== Mus musculus Aurora kinase B (Aurkb) ==

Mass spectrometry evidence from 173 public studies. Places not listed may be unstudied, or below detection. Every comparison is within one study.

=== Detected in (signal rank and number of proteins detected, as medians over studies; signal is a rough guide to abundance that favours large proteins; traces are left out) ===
- lung adenocarcinoma cells [#1000 of 5500 (1 study)]
- T cells [#1500 of 6800 (2 studies, 1400 to 1600)]
- pre-B cells [#1100 of 3100 (1 study)]
- retinal progenitor cells [#1400 of 4700 (1 study)]
- MutuDC cells [#1600 of 6400 (1 study)]
- Ba/F3 cells [#1600 of 5300 (2 studies, 1200 to 2000)]
- CD8+ T cells [#1900 of 6800 (10 studies, middle half 1500 to 2600)]
- pluripotent stem cells [#1900 of 7000 (1 study)]
- Th17 cells [#1800 of 6000 (1 study)]
- bone marrow inflammatory monocytes [#1900 of 6700 (1 study)]
- cytotoxic T cells [#1900 of 6600 (5 studies, 1400 to 3200)]
- activated T cells [#1100 of 2300 (1 study)]
- CGR8 cells [#1800 of 6000 (1 study)]
- T-cell blasts [#1500 of 4100 (1 study)]
- gastruloids [#1800 of 5000 (1 study)]
- B16-F10 cells [#2200 of 7400 (1 study)]
- CD4+ T cells [#2100 of 6600 (4 studies, 1700 to 4000)]
- J774A.1 cells [#2000 of 5900 (1 study)]
- immortalized macrophages [#1900 of 4900 (1 study)]
- kidney glomerulus [#2500 of 8800 (1 study)]
- embryonic stem cells [#2000 of 5000 (21 studies, middle half 1600 to 2700)]
- Hepa 1-6 cells [#2200 of 6100 (2 studies, 1500 to 2900)]
- MEF cells [#2000 of 5100 (1 study)]
- MIN6 cells [#2600 of 8300 (1 study)]
- Th2 cells [#2400 of 7200 (2 studies, 1600 to 3200)]
- kidney medullary cells [#1900 of 4200 (1 study)]
- BV-2 cells [#2300 of 6200 (3 studies, 2000 to 3400)]
- γδT17 cells [#2300 of 6100 (1 study)]
- Pfa1 cells [#1900 of 4100 (1 study)]
- Neuro-2a cells [#2500 of 7200 (2 studies, 2100 to 3000)]
- blood progenitor cells [#2700 of 8300 (1 study)]
- lymph node T cells [#2600 of 7000 (1 study)]
- mIMCD-3 cells [#2200 of 5100 (2 studies, 1500 to 2900)]
- anterior presomitic mesoderm [#2800 of 7500 (1 study)]
- spermatogonia [#2600 of 5900 (2 studies, 2300 to 2800)]
- bone marrow pro/pre-B cells [#2200 of 4200 (1 study)]
- E0771 cells [#2600 of 6000 (1 study)]
- thymus [#3000 of 7900 (2 studies, 2700 to 3300)]
- AML cells [#2600 of 5600 (1 study)]
- somites [#3000 of 7500 (1 study)]
- hematopoietic progenitor cells [#2800 of 6600 (1 study)]
- CLU177 cells [#2300 of 4100 (1 study)]
- posterior presomitic mesoderm [#3100 of 7400 (1 study)]
- head [#2700 of 5800 (1 study)]
- pancreatic cancer organoids [#2600 of 5100 (1 study)]
- GT1-7 cells [#2300 of 4200 (1 study)]
- embryo [#2700 of 5700 (1 study)]
- fibroblasts [#2600 of 4800 (1 study)]
- bone marrow [#2900 of 6200 (3 studies, 1800 to 3600)]
- bone marrow monocytes [#2400 of 4100 (1 study)]
- embryonic fibroblasts [#3000 of 6400 (15 studies, middle half 2500 to 3600)]
- small cell lung cancer cells [#3000 of 5700 (1 study)]
- RAW264.7 cells [#2900 of 5300 (3 studies, 2600 to 4300)]
- Hoxb8 progenitor cells [#2700 of 4800 (1 study)]
- leukemia stem cells [#3100 of 6100 (2 studies, 2100 to 4200)]
- ML-1 cells [#3400 of 7000 (1 study)]
- B cells [#3500 of 7500 (1 study)]
- bone marrow-derived macrophages [#3400 of 7100 (4 studies, 2500 to 5000)]
- forearm bone [#3300 of 6400 (1 study)]
- NIH-3T3 cells [#3200 of 5800 (2 studies, 2700 to 3600)]
- preCFU-E bone marrow progenitors [#2700 of 4400 (1 study)]
- activated splenocytes [#3000 of 5000 (1 study)]
- spermatocytes [#3500 of 7000 (1 study)]
- muscle stem cells [#3500 of 6900 (1 study)]
- femur [#3400 of 6200 (1 study)]
- intestinal organoids [#3100 of 5300 (2 studies, 2600 to 3700)]
- pelvis [#3400 of 6100 (1 study)]
- lung tumor [#2900 of 4400 (1 study)]
- BMA3.1A7 cells [#3300 of 5500 (1 study)]
- spinal cord neural stem cells [#3300 of 5400 (1 study)]
- immortalized bone marrow-derived macrophages [#3400 of 5700 (2 studies, 3000 to 3800)]
- testis [#4100 of 7200 (1 study)]
- pancreatic epithelial cells [#3600 of 5400 (1 study)]
- hepatoma cells [#4600 of 8600 (1 study)]
- IMG microglial cells [#4400 of 7700 (2 studies, 3900 to 4800)]
- spleen [#4500 of 8200 (6 studies, 1300 to 5500)]
- colon [#4900 of 9400 (2 studies, 4400 to 5400)]
- C2C12 cells [#4300 of 7200 (1 study)]
- tenocytes [#4100 of 6200 (1 study)]
- MH22a cells [#4100 of 6300 (1 study)]
- spinal cord stem cell cultures [#5000 of 7700 (1 study)]
- embryo head [#5000 of 7400 (1 study)]

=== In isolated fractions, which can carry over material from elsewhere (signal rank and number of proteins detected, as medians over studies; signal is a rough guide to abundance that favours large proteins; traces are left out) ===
- embryonic stem cells, mitotic chromosomes [#280 of 3100 (1 study)]
- pluripotent stem cells, chromatin [#720 of 5600 (1 study)]
- embryonic stem cells, chromatin [#700 of 3500 (5 studies, 340 to 950)]
- embryonic stem cells, nucleus [#1100 of 5400 (2 studies, 900 to 1200)]
- embryonic stem cells, nuclear extract [#1000 of 3800 (1 study)]
- epiblast stem cells, chromatin [#1100 of 4000 (1 study)]
- brain endothelial cells, extracellular vesicles [#1400 of 4900 (1 study)]

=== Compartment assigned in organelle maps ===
- nuclear chromatin [E14TG2a cells]
- chromatin [E14TG2a cells]

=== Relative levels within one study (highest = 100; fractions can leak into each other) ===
- blastocyst 100, 8-cell embryo 41, morula 38, 4-cell embryo 20, down to late 2-cell embryo 13
- fractions of neural stem cells: nucleus 100, cytosol 34, whole 27
- fractions of 4T1 cells: blebbisomes 100, small extracellular vesicles 38, large extracellular vesicles 37, motile vesicles 14, down to 2800 g pellet 11

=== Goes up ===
- mouse oocytes and preimplantation embryos; 8-cell embryo vs 4-cell embryo: 1.8× (n=3)
- naive CD4 T cells from mouse lymph nodes, FACS sorted and activated for 20 h on plate-bound anti-CD3 and anti-CD28; Cmtr1 conditional knockout vs control: 1.4× (n=4)
- primary B cells from mouse lymph nodes, activated in culture; LPS + IL-4 stimulation vs naive: quantified only in LPS + IL-4 (n=3)
- primary B cells from mouse lymph nodes; activated vs naive: quantified only in Activated control (n=3)
- CD19+ B cells sorted from lymph nodes of adult C57BL/6 mice; LPS and IL-4 (24 h) vs naive: quantified only in LPS + IL-4 (n=3)
- B cells purified from lymph nodes of adult C57BL/6 mice; anti-CD40 (40 h) vs naive: quantified only in CD40 (n=3)
- B cells purified from lymph nodes of adult C57BL/6 mice; anti-CD40 + IL-4 (40 h) vs naive: quantified only in CD40 + IL-4 (n=3)
- B cells purified from lymph nodes of adult C57BL/6 mice; anti-IgM (40 h) vs naive: quantified only in IgM (n=3)
- B cells purified from lymph nodes of adult C57BL/6 mice; anti-IgM + anti-CD40 (40 h) vs naive: quantified only in IgM + CD40 (n=3); this study has 2 more such comparisons
- C2C12 mouse myotubes; T-cadherin siRNA vs control siRNA: 1.5× (n=4)
- activated OT-1 CD8 T cells expanded in culture from mouse lymph nodes, fixed and sorted by cell cycle phase; late G1 (high phospho-Rb) vs G0/early G1 (low phospho-Rb): 1.7× (n=3)
- activated OT-1 CD8 T cells expanded in culture from mouse lymph nodes, fixed and sorted by cell cycle phase; S phase vs late G1 phase: 2× (n=3)
- activated OT-1 CD8 T cells expanded in culture from mouse lymph nodes, fixed and sorted by cell cycle phase; G2 and M phase vs late G1 phase: 2.6× (n=3)
- mouse embryonic fibroblasts and early iPSC colonies during reprogramming with Yamanaka factors; CYLD-deficient vs wild-type, day 4 of reprogramming: 3× (n=3)
- mouse embryonic stem cells (E14TG2a) differentiated towards epiblast-like cells; 24 h of epiblast-like cell induction vs untreated: 2.4× (n=4)
- mouse embryonic stem cells (E14TG2a) differentiated towards epiblast-like cells; 48 h of epiblast-like cell induction vs untreated: 3× (n=4)
- mouse embryonic stem cells (E14TG2a) differentiated towards epiblast-like cells; 72 h of epiblast-like cell induction vs untreated: 2.7× (n=4)
- mouse E14Tg2a embryonic stem cells; serum/LIF steady state vs 2iL ground state: 1.6× (n=3)
- mouse E14Tg2a embryonic stem cells; epiblast-like stem cells (72 h) vs 2iL ground state: 1.9× (n=3)
- mouse E14Tg2a embryonic stem cells; 2iL to serum/LIF for 1 day vs 2iL: 1.9× (n=3)
- mouse E14Tg2a embryonic stem cells; 2iL to serum/LIF for 3 days vs 2iL: 1.8× (n=3)
- mouse E14Tg2a embryonic stem cells; 2iL to serum/LIF for 7 days vs 2iL: 1.6× (n=3)
- epiblast-like cells differentiated for 48 h from mouse J1 embryonic stem cells vs naive mouse J1 embryonic stem cells cultured in 2i/LIF; epiblast-like cells (48 h differentiation) vs naive embryonic stem cells, both wild type: 2.1× (n=3)
- intestinal epithelial cells isolated from the colon of mice; wild-type Citrobacter rodentium infection vs uninfected: 2.4× (n=2)
- cultured primary mouse mast cells; IgE and IL-4 vs untreated: 2.1× (n=4)
- mouse embryonic fibroblast (MEF) cells; osmotic stress (sucrose 450 mosm/L, 24 h) vs control medium, both mock transfected: 1.5× (n=5)
- mouse embryonic fibroblast (MEF) cells; osmotic stress (sucrose 450 mosm/L, 24 h) vs control medium, both Bpgm knockdown: 1.8× (n=5)
- allograft tumors of mouse melanoma cells grown in C57BL/6 mice; Ndufs4 knockout vs non-targeting control: 1.3× (n=4)
- NIH3T3 mouse fibroblast stable clones expressing human Erk1; Erk1 R84S vs wild-type Erk1, day 3: 2.2× (n=3)
- mouse NIH3T3 fibroblasts, fixed and sorted by cell cycle phase; S phase vs G1 phase: 2.7× (n=4)
- mouse NIH3T3 fibroblasts, fixed and sorted by cell cycle phase; G2 and M phase vs G1 phase: 5.6× (n=4)
- sorted male germ cells from mouse testis; early pachytene vs zygotene spermatocytes: 2.9× (n=3)

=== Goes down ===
- splenic follicular B cells from mice, sorted and activated in culture with anti-IgM and IL-4 for 24 h; Myc knockout vs control: 4.2× (n=3)
- primary B cells from mouse lymph nodes, activated in culture; rapamycin vs no rapamycin, both with anti-IgM + anti-CD40 + IL-4: 15× (n=3)
- splenic CD23+ B cells from mice, purified and stimulated in vitro; TLR9 ligand added vs none, in wild-type B cells stimulated with anti-IgM and anti-CD40: 1.3× (n=4)
- splenic CD23+ B cells from mice, purified and stimulated in vitro; TLR9 ligand added vs none, in Rock1 knockout B cells stimulated with anti-IgM and anti-CD40: 1.5× (n=4)
- mouse Ba/F3 cells expressing FLT3-ITD with the insertion in the juxtamembrane domain; quizartinib (24 h) vs untreated: 2.6× (n=4)
- mouse Ba/F3 cells expressing FLT3-ITD with the insertion in the tyrosine kinase domain; quizartinib (24 h) vs untreated: 2.3× (n=4)
- subcellular fractions of mouse Ba/F3 cells expressing FLT3-ITD in the juxtamembrane domain; midostaurin (100 nM, 24 h) vs untreated: 3.2× (n=3)
- membrane fraction of bone marrow cells from INR leukemic mice co-cultured with bone marrow endothelial cells; Compound 27 Elovl1 inhibitor (7 days) vs vehicle: 2.4× (n=3)
- decellularized extracellular matrix of colon from mice; DSS colitis day 80 vs healthy: 2.4× (n=5)
- EpCAM+ colonic epithelial cells sorted from distal colon of C57BL/6 mice; C. rodentium-attached vs non-attached cells, wild-type infection at 6 dpi: 2.2× (n=3)
- EpCAM+ colonic epithelial cells sorted from distal colon of C57BL/6 mice; C. rodentium-attached vs non-attached cells, CRM12 infection at 6 dpi: 1.7× (n=3)
- mouse embryonic fibroblasts with wild-type eIF2α (S/S); 200 nM halofuginone (5 h) vs untreated, in eIF2α S/S cells: 1.4× (n=2)
- chromatin purified by SPACE from 46C mouse embryonic stem cells; 2i + LIF medium vs serum + LIF medium: 2.1× (n=2)
- 46C mouse embryonic stem cells; 2i + LIF medium vs serum + LIF medium: 1.6× (n=2)
- mouse EPP2 pancreatic cancer cells with doxycycline-induced Cas9; Ctu1 knockout vs control, both with 50 nM rapamycin: 1.6× (n=5)
- mouse EPP2 pancreatic cancer cells with doxycycline-induced Cas9; Elp3 knockout vs control, both with 50 nM rapamycin: 1.8× (n=5)
- mouse EPP2 pancreatic cancer cells with doxycycline-induced Cas9; 50 nM rapamycin (40 h) vs DMSO in Ctu1 knockout cells: 1.8× (n=5)
- mouse EPP2 pancreatic cancer cells with doxycycline-induced Cas9; 50 nM rapamycin (40 h) vs DMSO in Elp3 knockout cells: 1.7× (n=5)
- mouse embryonic stem cell-derived gastruloids; 72 h vs 0 h: 1.5× (n=3)
- mini-gut organoids grown from mouse Lgr5+ intestinal stem cells in Matrigel; differentiated enterocyte-like state (Wnt inhibition with IWP-2) vs crypt-like state (Wnt stimulation with CHIR99021): 15× (n=3)
- mini-gut organoids grown in Matrigel from mouse Lgr5+ intestinal stem cells; differentiated (Wnt inhibition, IWP-2) vs crypt-like (Wnt stimulation, CHIR99021): 15× (n=3)
- J774.2 mouse macrophage cells; Mycobacterium tuberculosis infection (MOI 5, 24 h) vs uninfected: 3× (n=3)
- mouse macrophages in culture; Neisseria OMVs (50 µg/mL, 24 h) vs PBS: 13× (n=3)
- MutuDC dendritic cell line from mouse; CpG vs mock: 2× (n=3)
- NIH3T3 mouse fibroblast stable clones expressing human Erk1; day 3 vs day 1 after plating, wild-type Erk1: 3.7× (n=3)
- NIH3T3 mouse fibroblast stable clones expressing human Erk1; day 3 vs day 1 after plating, Erk1 R84S: 2× (n=3)
- NIH3T3 mouse fibroblast stable clones expressing human Erk1; day 3 vs day 1 after plating, Erk1 R84H: 2.5× (n=3)
- RAW264.7-Dox-Cas9 mouse macrophage cells with Cas9 induced by doxycycline; LPS vs untreated, in ROSA control knockout cells: 3.2× (n=3)
- sorted male germ cells from mouse testis; round spermatids vs late diplotene spermatocytes: 10× (n=3)
- small intestinal crypts of young mice; dietary restriction vs ad libitum feeding: 1.7× (n=4)
- sorted male germ cells from mouse testis; zygotene vs leptotene spermatocytes: 5.6× (n=3)
- spleen of C57BL/6J mice; 4 weeks vs 1 week of age: 2× (n=10)
- spleen of C57BL/6J mice; 8 weeks vs 4 weeks of age: 1.7× (n=10)
- in vitro-expanded IL-17-producing γδ T cells from mouse lymph nodes; IL-1β and IL-23 (psoriatic) vs IL-7 alone (homeostatic): 1.6× (n=12)

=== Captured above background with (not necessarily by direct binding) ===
- biotin-phenol proximity-labeled streptavidin pull-downs from AAV-infected primary mouse cortical neurons; APEX2-CDK3 proximity labeling vs control AAV: quantified only in APEX2-CDK3 (n=3)
- streptavidin pull-downs of EdU-labelled DNA-bound proteins from murine polyomavirus-infected C57 mouse embryonic fibroblasts; EdU pulse-chase (2 h) vs DMSO control with 2 h chase: 11× (n=5)
- nuclear extracts of mouse embryonic stem cells incubated with beads; Klf2 pull-down vs control pull-down: 2.1× (n=2, technical repeats)
- mitotic lysate pellet of metaphase-arrested mouse E14Tg2a embryonic stem cells; flow-sorted mitotic chromosomes vs mitotic lysate pellet: 5.1× (n=3)
- streptavidin pull-downs after antibody-targeted ProtA-Turbo biotinylation in mouse embryonic stem cells; H3K9me3-targeted ProtA-Turbo vs IgG-targeted control, in Suv39h wild-type cells: 2.3× (n=2)
- ChIP pull-downs of crosslinked chromatin from mouse R1E embryonic stem cells; TRF2 ChIP vs IgG ChIP: 10× (n=4)

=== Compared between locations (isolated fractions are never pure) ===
- Mus musculus bone marrow monocytes; CD11b-high vs CD11b-low precursors, both from control mice: 1.8× lower (n=4)
- mouse neural stem cells; nucleus vs whole cell input: 3.7× higher (n=4)
- mouse neural stem cells; nucleus vs cytosol: 2.9× higher (n=4)
- Mus musculus; preCFU-E vs preMegE, both wild type: 4.2× higher (n=3)
- Mus musculus T-cell blasts; TIS vs parental cell lysate: 3.8× lower (n=3)
- Mus musculus T-cell blasts; exosomes vs parental cell lysate: 16× lower (n=3)
- Mus musculus T-cell blasts; TIS vs parental cell lysate: 5.9× lower (n=3)
- Mus musculus T-cell blasts; exosomes vs parental cell lysate: 4.8× lower (n=3)

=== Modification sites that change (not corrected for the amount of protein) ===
- S17 phosphorylation (O70126): mouse Ba/F3 pro-B cells expressing JAK2; EPO vs untreated, wild-type JAK2: 3.3× higher (n=4)
- S17 phosphorylation (O70126): mouse Ba/F3 pro-B cells expressing JAK2; ruxolitinib and EPO vs EPO alone, wild-type JAK2: 8.4× lower (n=4)